3-hydroxyisobutyrate dehydrogenase, mitochondrial (Hibadh) in Drosophila melanogaster

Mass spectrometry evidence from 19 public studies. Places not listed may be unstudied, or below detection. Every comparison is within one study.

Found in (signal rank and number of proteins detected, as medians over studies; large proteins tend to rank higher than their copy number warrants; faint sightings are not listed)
• midgut | no. 180 of 1400 (3 studies, 89 to 300)
• prepupa | no. 640 of 6900 (1 study)
• larva | no. 590 of 5100 (2 studies, 270 to 900)
• head | no. 580 of 4600 (4 studies, 450 to 1800)
• embryo | no. 370 of 1600 (1 study)
• whole body | no. 590 of 3100 (3 studies, 450 to 1000)
• flight muscle | no. 540 of 2200 (1 study)
• testis | no. 920 of 5700 (1 study)
• trachea | no. 360 of 700 (1 study)
• S2R+ cells | no. 1200 of 4200 (1 study)
• male accessory gland | no. 870 of 1500 (1 study)
• S2 cells (Drosophila melanogaster with Cricket paralysis virus) | no. 920 of 1400 (1 study)
• S2 cells | no. 920 of 1400 (1 study)

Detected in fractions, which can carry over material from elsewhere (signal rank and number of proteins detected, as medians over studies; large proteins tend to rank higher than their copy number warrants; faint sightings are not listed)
• L2-4 cells, membranes | no. 600 of 3900 (1 study)
• L2-4 cells, soluble nuclear extract | no. 950 of 3800 (1 study)
• L2-4 cells, chromatin | no. 970 of 3400 (1 study)
• L2-4 cells, cytoplasm | no. 970 of 3300 (1 study)

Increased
• POLγ exonuclease-deficient mtDNA mutator vs tamas wild-type control — fat body of third instar Drosophila melanogaster larvae — 3.3x (n=4)
• P. entomophila infection (16 h) vs uninfected — dissected guts of adult male Drosophila melanogaster — 1.9x (n=5)
• germ-free vs conventionally reared — whole Drosophila melanogaster flies — 1.8x (n=3)